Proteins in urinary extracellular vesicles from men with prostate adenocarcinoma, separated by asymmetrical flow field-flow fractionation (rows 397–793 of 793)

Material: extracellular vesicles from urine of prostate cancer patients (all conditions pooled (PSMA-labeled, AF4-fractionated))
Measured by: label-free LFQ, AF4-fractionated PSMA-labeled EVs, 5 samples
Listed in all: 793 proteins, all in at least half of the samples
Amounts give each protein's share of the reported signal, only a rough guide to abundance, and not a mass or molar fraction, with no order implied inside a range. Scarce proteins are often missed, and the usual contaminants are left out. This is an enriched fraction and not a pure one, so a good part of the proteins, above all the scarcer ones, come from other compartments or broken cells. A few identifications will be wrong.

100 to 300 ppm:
A1BG
ANXA1
APOA2
ATRN
CAP1
CAPNS1
CCN2
CD151
CFB
FCN2
H2BC13/H2BC14/H2BC15/…
HSPA2
IGKV4-1
LCP1
NIBAN2
NME2/NME2P1/NME1
P0DOX7 – Immunoglobulin kappa light chain
PALS1
PGAM1/PGAM2
RAB14
RAB5A
RAB5B
RAP2B
RHOC
SCIN
SERINC1
SLC23A1
SLC26A4
SLC5A2
SLC6A19
UPK3A

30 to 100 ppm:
ACAT2
ACE2
ACO1
ACTR2
ADAM10
ADIRF
AGRN
AHCY
AHNAK
ALDH1A1
ALDH3B1
ANO6
APOB
APOH
APRT
ARF4
ARHGAP18
ARL13B
ARL15
ARL3
ARPC4
ATP6V0A4
ATP6V0D1
ATP6V0D2
ATP6V1D
ATP6V1G1
AXL
B2M
BCAS1
BLVRB
C11orf54
C1QC
C1RL
C4BPA
C7
CACNA2D1
CAMP
CAPN1
CAPS
CAPZA2
CAT
CCT3
CD82
CDH1
CEACAM1/CEACAM8/CEACAM5
CFH
CHMP4C
CIB1
CLDN10
CLDN3
CLRN3
CLTC
CMBL
COL15A1
COMP/THBS4
CTSC
CYB561
CYFIP1
DCXR
DDAH2
DDT/DDTL
DNAJA1
DNAJA2
DNAJC5
DNASE1
ECM1
EEF2
EFEMP1
EIF4A1/EIF4A2
EIF5A2/EIF5A/EIF5AL1
EML2
EPCAM
ERBB2
EVPL
F5
FABP3
FABP5
FGL2
FXYD2
GLB1
GLIPR2
GLO1
GNG10
GNS
GPM6A
GSR
GSTO1
GUSB
H3-7/H3-5/H3C15/…
HEBP1
HLA-A
HLA-DMB
IGFBP2
IGFBP5
IGHG4
IGHV1-18/IGHV1-2
IGHV1-46/IGHV1-8/IGHV1-3/…
IGLV1-51
IGLV3-16/IGLV3-25/IGLV3-27
IGLV3-19
ITCH
ITGA3
ITGB1
ITIH2
JUP
KLK1
KLK3
LANCL1
LIN7C
LYN
LYPLA1
MARCKSL1
MFGE8
MPO
MYL6/MYL6B
MYO1D
NAPA
NCKAP1
NDRG1
NRAS
NUTF2
OCC1
OTUB1
OXSR1
P2RX4
PACSIN2
PARD6B
PATJ
PCBP1
PFKM
PGD
PGLS
PHGDH
PLEKHB2
PLS3
PNP
PPL
PPP1CB
PPP2CA/PPP2CB
PRDX5
PRKCD
PRNP
PROCR
PROZ
PSMB6
PTPN13
PTPRO
RAB21
RAB22A/RAB31
RAB23
RAB29
RAB2A/RAB2B
RAB3B
RAB8B
REG1A
RHOG
RIPOR1
RNH1
RP2
SCGB1D2
SDCBP2
SERINC5
SERPINA7
SH3BP4
SHMT1
SIRPA/SIRPB1
SLC13A2
SLC17A5
SLC1A1
SLC1A5
SLC3A1
SLC5A10
SLCO4C1
SMIM24
SMO
SMPDL3B
SNCG
SNF8
SPINT1
SPINT2
SPP1
ST13/ST13P4/ST13P5
STAMBP
SUCNR1
SVIP/CCDC194
SYNGR2
SYPL1
TAGLN2
TAOK3
TFG
THBS1
TKFC
TMEM106B
TMEM176A
TMEM192
TMEM52B
TOM1
TPT1/TPT1P8
TRIM47
TSPAN4
TTR
TUBB/TUBB2B/TUBB2A
TXNDC17
UBA1
UCHL1
UPK1B
VCL
VDAC1
VDAC2
VIM
YES1
YWHAH

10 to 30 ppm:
ABI1
ACP1
ACSL4
ACTN2
ACTR3/ACTR3B
ADGRF1
AFM
AGA
ALDH9A1
ALPL
AP2B1/AP1B1
APP
ARPC3
ATP6V1B2
ATP6V1C1
ATP6V1C2
BBOX1
BDH2
BSG
BST1
BTD
C1QB
CA1
CAPN2
CAPZA1
CFHR1
CKM
CLIC6
CMPK1
COTL1
CPQ
CR1
CRACR2A
CRK
CRYL1
CRYZ
CSNK1G2/CSNK1G3/CSNK1G1
CTDSPL
CTSH
CYRIB
DNM2
ESD
FLNB
FNBP1L
FOLH1/FOLH1B
FTH1
GIPC1/GIPC3
GLOD4
GLRX
GLTP
GP2
GPD1
HEBP2
HINT3
HLA-C
HPR
INPP5A
ITGAV
ITIH1
KCTD12
KIF5B
LAIR1
LASP1
LCN2
LGALS8
LRRC57
MGRN1/RNF157
MINDY1
MPST
MUC20
MVB12B
MYH1
MYL1
MYO1B
MYOF
NAGA
NAPG
NPC2
NPEPPS/NPEPPSL1
PAK4
PCYOX1
PEPD
PFN2
PI16
PKD2
PLPPR1
PPP2R1A
PRKACB/PRKACA
PRKAR2A
PRKCA
PRKCZ
PSMA3
PSMA4
PSMA5
PSMA6
PSMB1
PSME1
PSME2
PVALB
QSOX1
RAB25
RAN
RIDA
RNPEP
SDC4
SERPINA4
SERPINB6
SERPINF2
SLC13A3
SLC22A13
SLC22A6
SLC47A1
SLC5A8
SOD3
STK26
STRADB
STX7
TACSTD2
TC2N
TLN1
TMEM106A
TMEM50A
TOM1L1
TOM1L2
TPM1
TRPV5
TSTD1
ULK3
VAV3
VCAM1
VCP
VNN1
VPS9D1
YKT6

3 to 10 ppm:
AK1
APCS
CA12
CETP
CLIC4
CSRP1
EFNB1
KRT18
MYH14
NPR3
PKN2
PTGFRN
PYGM
RAB11FIP1
SERPINB1
SNX9
SPAST
TALDO1
TTN
UGP2